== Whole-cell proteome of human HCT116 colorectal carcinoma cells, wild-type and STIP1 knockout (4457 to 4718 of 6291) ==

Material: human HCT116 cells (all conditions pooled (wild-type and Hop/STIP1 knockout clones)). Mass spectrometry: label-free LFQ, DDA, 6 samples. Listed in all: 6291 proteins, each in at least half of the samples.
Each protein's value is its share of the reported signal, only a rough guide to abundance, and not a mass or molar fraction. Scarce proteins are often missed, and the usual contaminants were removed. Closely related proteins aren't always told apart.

• ZNHIT6 [Q9NWK9]: 7.9 ppm
• EAF1 [Q96JC9]: 7.9 ppm
• LRRC8E [Q6NSJ5]: 7.9 ppm
• MTFMT [Q96DP5]: 7.9 ppm
• TTC5 [Q8N0Z6]: 7.9 ppm
• NCKIPSD [Q9NZQ3]: 7.9 ppm
• INTS11 [Q5TA45]: 7.8 ppm
• BSDC1 [Q9NW68]: 7.8 ppm
• LAMB3 [Q13751]: 7.8 ppm
• SHCBP1 [Q8NEM2]: 7.8 ppm
• CNNM2 [Q9H8M5]: 7.8 ppm
• ACSF2 [Q96CM8]: 7.8 ppm
• IFT27 [Q9BW83]: 7.8 ppm
• PPOX [P50336]: 7.8 ppm
• GALNT3 [Q14435]: 7.8 ppm
• TMEM259 [Q4ZIN3]: 7.8 ppm
• ARRB1 [P49407]: 7.8 ppm
• PPP1R12C [Q9BZL4]: 7.7 ppm
• MTX3 [Q5HYI7]: 7.7 ppm
• LRRC42 [Q9Y546]: 7.7 ppm
• FRYL [O94915]: 7.7 ppm
• FAM177A1 [Q8N128]: 7.7 ppm
• KRAS [P01116]: 7.7 ppm
• FBXL19 [Q6PCT2]: 7.7 ppm
• DCAF16 [Q9NXF7]: 7.7 ppm
• GET4 [Q7L5D6]: 7.7 ppm
• SPAST [Q9UBP0]: 7.7 ppm
• USP34 [Q70CQ2]: 7.7 ppm
• PALS1 [Q8N3R9]: 7.7 ppm
• ADO [Q96SZ5]: 7.7 ppm
• SUDS3 [Q9H7L9]: 7.7 ppm
• TBC1D17 [Q9HA65]: 7.6 ppm
• NKTR [P30414]: 7.6 ppm
• DAPK3/DAPK2 [O43293]: 7.6 ppm
• NCBP2AS2 [Q69YL0]: 7.6 ppm
• NUDT15 [Q9NV35]: 7.6 ppm
• ATR [Q13535]: 7.6 ppm
• MICALL2 [Q8IY33]: 7.6 ppm
• COMMD1 [Q8N668]: 7.6 ppm
• FBXO7 [Q9Y3I1]: 7.6 ppm
• PIP4P1 [Q86T03]: 7.6 ppm
• SYNGR2 [O43760]: 7.6 ppm
• RHBDD2 [Q6NTF9]: 7.6 ppm
• NEDD4L [Q96PU5]: 7.6 ppm
• NAB1 [Q13506]: 7.6 ppm
• EXD2 [Q9NVH0]: 7.5 ppm
• CDKN2AIP [Q9NXV6]: 7.5 ppm
• STOM [P27105]: 7.5 ppm
• GTF2H1 [P32780]: 7.5 ppm
• CALB2 [P22676]: 7.5 ppm
• GPN3 [Q9UHW5]: 7.5 ppm
• DHTKD1 [Q96HY7]: 7.5 ppm
• GNAQ [P50148]: 7.5 ppm
• ZCCHC7 [Q8N3Z6]: 7.5 ppm
• ETFDH [Q16134]: 7.5 ppm
• MYO5B [Q9ULV0]: 7.5 ppm
• ATP5MJ [P56378]: 7.5 ppm, seen in 5 of 6
• LIPA [P38571]: 7.5 ppm
• HSD17B8 [Q92506]: 7.5 ppm
• SYVN1 [Q86TM6]: 7.5 ppm
• ERICH1 [Q86X53]: 7.5 ppm
• COPS9 [Q8WXC6]: 7.5 ppm
• OGFOD2 [Q6N063]: 7.5 ppm
• COMMD2 [Q86X83]: 7.5 ppm
• PPP3CB [P16298]: 7.5 ppm
• PDSS2 [Q86YH6]: 7.5 ppm
• METTL1 [Q9UBP6]: 7.4 ppm
• LGALS8 [O00214]: 7.4 ppm
• CHLSN [Q9BRJ6]: 7.4 ppm
• FBXO38 [Q6PIJ6]: 7.4 ppm
• CCDC93 [Q567U6]: 7.4 ppm
• TSC2 [P49815]: 7.4 ppm
• MIER1 [Q8N108]: 7.4 ppm
• ZDHHC3 [Q9NYG2]: 7.4 ppm
• KIF3A [Q9Y496]: 7.4 ppm
• ELF1 [P32519]: 7.4 ppm
• ASCC1 [Q8N9N2]: 7.4 ppm
• PCCB [P05166]: 7.4 ppm
• PGM2L1 [Q6PCE3]: 7.4 ppm
• RPP38 [P78345]: 7.4 ppm
• NMRAL1 [Q9HBL8]: 7.4 ppm
• MPDU1 [O75352]: 7.4 ppm
• TMX4 [Q9H1E5]: 7.3 ppm
• SACS [Q9NZJ4]: 7.3 ppm
• TTC17 [Q96AE7]: 7.3 ppm
• NR2C2 [P49116]: 7.3 ppm
• AAGAB [Q6PD74]: 7.3 ppm
• VTI1B [Q9UEU0]: 7.3 ppm
• MICA [Q29983]: 7.3 ppm
• EMC3 [Q9P0I2]: 7.3 ppm
• CIP2A [Q8TCG1]: 7.2 ppm
• HINT3 [Q9NQE9]: 7.2 ppm
• RBPJ [Q06330]: 7.2 ppm
• MON2 [Q7Z3U7]: 7.2 ppm
• TGOLN2 [O43493]: 7.2 ppm
• NAV1 [Q8NEY1]: 7.2 ppm
• NDUFB5 [O43674]: 7.2 ppm
• ARL2BP [Q9Y2Y0]: 7.2 ppm
• VPS51 [Q9UID3]: 7.2 ppm
• ARRB2 [P32121]: 7.2 ppm
• AACS [Q86V21]: 7.2 ppm
• USP30 [Q70CQ3]: 7.2 ppm
• NEIL2 [Q969S2]: 7.2 ppm
• COG6 [Q9Y2V7]: 7.2 ppm
• TWNK [Q96RR1]: 7.2 ppm
• TMEM131 [Q92545]: 7.2 ppm
• ERVK3-1 [B3KNS4]: 7.2 ppm
• ALG11 [Q2TAA5]: 7.2 ppm
• GTF2H4 [Q92759]: 7.1 ppm
• TANC2 [Q9HCD6]: 7.1 ppm
• PKN3 [Q6P5Z2]: 7.1 ppm
• NOS1AP [O75052]: 7.1 ppm
• MGAT2 [Q10469]: 7.1 ppm
• CRCP [O75575]: 7.1 ppm
• NAXD [Q8IW45]: 7.1 ppm
• A0A1P0AZG4: 7.1 ppm
• TBCC [Q15814]: 7.1 ppm
• STK38 [Q15208]: 7.1 ppm
• MEAK7 [Q6P9B6]: 7.1 ppm
• UBE2J1 [Q9Y385]: 7.1 ppm
• MPC2 [O95563]: 7.1 ppm
• XIAP [P98170]: 7.1 ppm
• POFUT2 [Q9Y2G5]: 7.1 ppm
• PDE6D [O43924]: 7.1 ppm
• CCNY [Q8ND76]: 7.1 ppm
• MRPL33 [O75394]: 7.1 ppm
• CEP85 [Q6P2H3]: 7 ppm
• MBP [P02686]: 7 ppm
• CNKSR1 [Q969H4]: 7 ppm
• HDAC6 [Q9UBN7]: 7 ppm
• ACTR8 [Q9H981]: 7 ppm
• MRPS21 [P82921]: 7 ppm
• CMTR1 [Q8N1G2]: 7 ppm
• PHAF1 [Q9BSU1]: 7 ppm
• MAX [P61244]: 7 ppm
• ALG2 [Q9H553]: 7 ppm
• SLC25A15 [Q9Y619]: 7 ppm
• NME7 [Q9Y5B8]: 7 ppm
• HIRIP3 [Q9BW71]: 7 ppm
• GOLGA7 [Q7Z5G4]: 7 ppm
• PHRF1 [Q9P1Y6]: 7 ppm
• TRAPPC8 [Q9Y2L5]: 6.9 ppm
• CSNK1G3 [Q9Y6M4]: 6.9 ppm
• UIMC1 [Q96RL1]: 6.9 ppm
• VCAN [P13611]: 6.9 ppm
• TOMM6 [Q96B49]: 6.9 ppm
• MAD2L1 [Q13257]: 6.9 ppm
• RBM45 [Q8IUH3]: 6.9 ppm
• GFER [P55789]: 6.9 ppm
• VAMP2 [P63027]: 6.9 ppm
• KDM5A [P29375]: 6.9 ppm
• TRAF2 [Q12933]: 6.9 ppm
• PBX2 [P40425]: 6.9 ppm
• PLA2G4A [P47712]: 6.9 ppm
• MTIF2 [P46199]: 6.9 ppm
• CTNNBIP1 [Q9NSA3]: 6.9 ppm
• IQSEC1 [Q6DN90]: 6.8 ppm
• DHX34 [Q14147]: 6.8 ppm
• MAPK13 [O15264]: 6.8 ppm
• TP53RK [Q96S44]: 6.8 ppm
• USP6NL [Q92738]: 6.8 ppm
• KCNAB2 [Q13303]: 6.8 ppm
• N4BP1 [O75113]: 6.8 ppm
• C1orf122 [Q6ZSJ8]: 6.8 ppm
• SKIC3 [Q6PGP7]: 6.8 ppm
• CHD7 [Q9P2D1]: 6.8 ppm
• AGO3 [Q9H9G7]: 6.8 ppm
• SORL1 [Q92673]: 6.8 ppm
• ABHD6 [Q9BV23]: 6.8 ppm
• RASA1 [P20936]: 6.8 ppm
• MED6 [O75586]: 6.8 ppm, seen in 5 of 6
• RABAC1 [Q9UI14]: 6.8 ppm
• RICTOR [Q6R327]: 6.8 ppm
• CARMIL2 [Q6F5E8]: 6.7 ppm
• DESI2 [Q9BSY9]: 6.7 ppm
• PPP4R3B [Q5MIZ7]: 6.7 ppm
• PARG [Q86W56]: 6.7 ppm
• MTNAP1 [Q9BSJ5]: 6.7 ppm
• AIRIM [Q9NX04]: 6.7 ppm
• TNFRSF10B [O14763]: 6.7 ppm
• DIP2A [Q14689]: 6.7 ppm
• NRBF2 [Q96F24]: 6.7 ppm
• PDCL [Q13371]: 6.7 ppm
• KDM1B [Q8NB78]: 6.7 ppm
• TEFM [Q96QE5]: 6.7 ppm
• AHCYL2 [Q96HN2]: 6.7 ppm
• STK4 [Q13043]: 6.7 ppm
• TBC1D5 [Q92609]: 6.7 ppm
• CCDC9 [Q9Y3X0]: 6.7 ppm
• METTL26 [Q96S19]: 6.7 ppm
• TSC22D4 [Q9Y3Q8]: 6.7 ppm
• NADK2 [Q4G0N4]: 6.7 ppm
• MON1A [Q86VX9]: 6.7 ppm
• MICAL1 [Q8TDZ2]: 6.6 ppm
• ABHD16A [O95870]: 6.6 ppm
• PKMYT1 [Q99640]: 6.6 ppm
• CD99 [P14209]: 6.6 ppm
• TPRKB [Q9Y3C4]: 6.6 ppm
• KDM5C [P41229]: 6.6 ppm
• CCDC186 [Q7Z3E2]: 6.6 ppm
• TRIM21 [P19474]: 6.6 ppm
• RC3H1 [Q5TC82]: 6.6 ppm
• CINP [Q9BW66]: 6.6 ppm
• RNF7 [Q9UBF6]: 6.6 ppm
• DDX11/DDX11L8/DDX12P [Q96FC9]: 6.6 ppm
• NSMCE4A [Q9NXX6]: 6.6 ppm
• ACAD8 [Q9UKU7]: 6.6 ppm
• AJUBA [Q96IF1]: 6.6 ppm
• MICOS10 [Q5TGZ0]: 6.6 ppm
• GUF1 [Q8N442]: 6.5 ppm
• AMBRA1 [Q9C0C7]: 6.5 ppm
• RIPK2 [O43353]: 6.5 ppm
• BORCS6 [Q96GS4]: 6.5 ppm
• TRABD [Q9H4I3]: 6.5 ppm
• ARAP1 [Q96P48]: 6.5 ppm
• DUS1L [Q6P1R4]: 6.5 ppm
• STX16 [O14662]: 6.5 ppm
• CTTNBP2NL [Q9P2B4]: 6.5 ppm
• TRIM4 [Q9C037]: 6.5 ppm
• ATP6V1D [Q9Y5K8]: 6.5 ppm
• KLC4 [Q9NSK0]: 6.5 ppm
• DHX32 [Q7L7V1]: 6.5 ppm
• STX6 [O43752]: 6.5 ppm
• MKLN1 [Q9UL63]: 6.5 ppm
• MYL6B [P14649]: 6.5 ppm
• RNF181 [Q9P0P0]: 6.5 ppm, seen in 5 of 6
• ZC3H8 [Q8N5P1]: 6.5 ppm
• USF1 [P22415]: 6.5 ppm
• LDAH [Q9H6V9]: 6.5 ppm
• ABCB6 [Q9NP58]: 6.4 ppm
• CDCA5 [Q96FF9]: 6.4 ppm
• MAFF [Q9ULX9]: 6.4 ppm
• PRKAR2B [P31323]: 6.4 ppm
• FBXO28 [Q9NVF7]: 6.4 ppm
• ABHD3 [Q8WU67]: 6.4 ppm
• PPDPF [Q9H3Y8]: 6.4 ppm
• VPS33A [Q96AX1]: 6.4 ppm
• EFNB1 [P98172]: 6.4 ppm
• MROH1 [Q8NDA8]: 6.4 ppm
• TP53I11 [E9PIK4]: 6.4 ppm
• MAPRE3 [Q9UPY8]: 6.4 ppm
• HDDC3 [Q8N4P3]: 6.4 ppm
• MBLAC2 [Q68D91]: 6.4 ppm
• NMNAT1 [Q9HAN9]: 6.3 ppm
• PSMG3 [Q9BT73]: 6.3 ppm
• BRD9 [Q9H8M2]: 6.3 ppm
• ORMDL1 [Q9P0S3]: 6.3 ppm
• GMNN [O75496]: 6.3 ppm
• PIGK [Q92643]: 6.3 ppm
• PROM1 [O43490]: 6.3 ppm
• RSBN1 [Q5VWQ0]: 6.3 ppm
• NBEAL2 [Q6ZNJ1]: 6.3 ppm
• JAK1 [P23458]: 6.3 ppm
• RAPGEF6 [Q8TEU7]: 6.3 ppm
• RAB4A [P20338]: 6.3 ppm
• WRN [Q14191]: 6.3 ppm
• CDK6 [Q00534]: 6.3 ppm
• TARS2 [Q9BW92]: 6.3 ppm
• GABARAPL2 [P60520]: 6.3 ppm
• CNNM3 [Q8NE01]: 6.2 ppm
• CCNK [O75909]: 6.2 ppm
• EMSY [Q7Z589]: 6.2 ppm